Escherichia coli gltI (Glutamate/aspartate import solute-binding protein) [P37902]

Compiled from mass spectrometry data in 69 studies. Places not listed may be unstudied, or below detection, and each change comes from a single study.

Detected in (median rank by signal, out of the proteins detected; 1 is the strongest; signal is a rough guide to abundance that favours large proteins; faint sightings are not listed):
cultured cells (Escherichia coli with Piromyces finnis)  #110 of 1600 (1 study)
biofilm  #280 of 2100 (2 studies)
cultured cells  #360 of 1700 (62 studies, middle half 230 to 540)
cultured cells (Escherichia coli with Escherichia phage hildybeyeler)  #520 of 2400 (1 study)
cultured cells (Escherichia coli with Escherichia virus T7)  #860 of 2700 (1 study)
adhered cells  #570 of 1000 (1 study)
SNU-C5 cells (Homo sapiens with Escherichia coli)  #4700 of 9100 (1 study)

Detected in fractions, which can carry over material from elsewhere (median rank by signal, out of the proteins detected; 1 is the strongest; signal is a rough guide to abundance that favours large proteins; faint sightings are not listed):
cultured cells, insoluble fraction  #220 of 2100 (1 study)
cultured cells, soluble fraction  #420 of 2100 (1 study)
cultured cells, protein aggregates  #470 of 2400 (1 study)

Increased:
dnaKJ deletion vs wild type — Escherichia coli MG1655 cells grown in LB — 1.7x (n=2)
dnaKJ and lon deletion vs wild type — Escherichia coli MG1655 cells grown in LB — 1.6x (n=2)
relA spoT double mutant vs wild type — Escherichia coli MG1655 cultures grown to mid-log phase — 2.1x (n=3)
exponential phase vs lag phase — Escherichia coli K-12 DH5α cells grown in M9LB medium — 1.3x (n=3)
sdsR deletion vs wild type — Escherichia coli K-12 MG1655 cells grown in Gutnick minimal medium and nitrogen-starved for 24 h — 1.3x (n=3)
K4M* strain vs K4e parental strain — engineered formatotrophic Escherichia coli K4 strains — 2x (n=3)
evolved K4Me1 vs K4e parental strain — engineered formatotrophic Escherichia coli K4 strains — 2.8x (n=3)
evolved K4Me2 vs K4e parental strain — engineered formatotrophic Escherichia coli K4 strains — 3.1x (n=3)
0.05 mM IPTG vs no IPTG, phaB plasmid — engineered E. coli strain MX203 cultures — 2.3x (n=3)
0.5 mM IPTG vs no IPTG, phaB plasmid — engineered E. coli strain MX203 cultures — 2.3x (n=3)
EPEC-1 infection (2 h) vs uninfected — human SNU-C5 colorectal cancer cells — 18x (n=2)
EPEC-2 infection (2 h) vs uninfected — human SNU-C5 colorectal cancer cells — 12x (n=2)
EPEC-1 TirAA infection (2 h) vs uninfected — human SNU-C5 colorectal cancer cells — 22x (n=2)

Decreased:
periplasmic hGH production (DsbA signal peptide) vs empty vector — Escherichia coli W3110 Δrha cells carrying a rhamnose-inducible expression vector, grown in LB — 8.2x (n=3)
periplasmic hGH production (Hbp signal peptide) vs empty vector — Escherichia coli W3110 Δrha cells carrying a rhamnose-inducible expression vector, grown in LB — 4.1x (n=3)
periplasmic hGH production (OmpA signal peptide) vs empty vector — Escherichia coli W3110 Δrha cells carrying a rhamnose-inducible expression vector, grown in LB — 9.6x (n=3)
periplasmic hGH production (PhoA signal peptide) vs empty vector — Escherichia coli W3110 Δrha cells carrying a rhamnose-inducible expression vector, grown in LB — 4.3x (n=3)
90 min outgrowth vs stationary phase (0 min) — Escherichia coli K-12 cells growing in LB — 11x (n=2)
reduced CM-AMP1 (sub-lethal) vs untreated — Escherichia coli K-12 cultures — 2.5x (n=5)
nitroxoline-resistant mutant M1 vs wild type — Escherichia coli ATCC 25922 grown to early stationary phase in Mueller-Hinton broth — 5.8x (n=4)
nitroxoline-resistant mutant M7 vs wild type — Escherichia coli ATCC 25922 grown to early stationary phase in Mueller-Hinton broth — 4.9x (n=4)
nitroxoline-resistant mutant M10 vs wild type — Escherichia coli ATCC 25922 grown to early stationary phase in Mueller-Hinton broth — 13x (n=4)
lon E240K suppressor vs rnpA49 parent, both at 30 C — Escherichia coli K-12 MG1655 cultures — 2x (n=2)
lon E240K suppressor vs rnpA49 parent, both at 40 C — Escherichia coli K-12 MG1655 cultures — 1.6x (n=2)
corramycin (0.125x MIC) vs DMSO — Escherichia coli ATCC 25922 cells grown in LB to early stationary phase — 3.8x (n=4)
glucose plus casamino acids vs glucose only, wild type — Escherichia coli BW25113 cells grown in M9 minimal medium — 2.5x (n=3)
glucose plus casamino acids vs glucose only, argR deletion — Escherichia coli BW25113 cells grown in M9 minimal medium — 2x (n=3)
glucose plus casamino acids vs glucose only, strain LY177 — Escherichia coli cells grown in M9 minimal medium — 3.1x (n=3)
stationary phase (22 h) vs exponential phase (3 h) — Escherichia coli BLR(DE3) cells grown in Luria Bertani broth — 2.1x (n=5)
tolC ybjP double deletion vs wild type, exponential phase — Escherichia coli BW25113 cells grown in Mueller Hinton broth, exponential phase — 2.4x (n=3)
tolC ybjP double deletion vs wild type, stationary phase — Escherichia coli BW25113 cells grown in Mueller Hinton broth, stationary phase — 2.7x (n=3)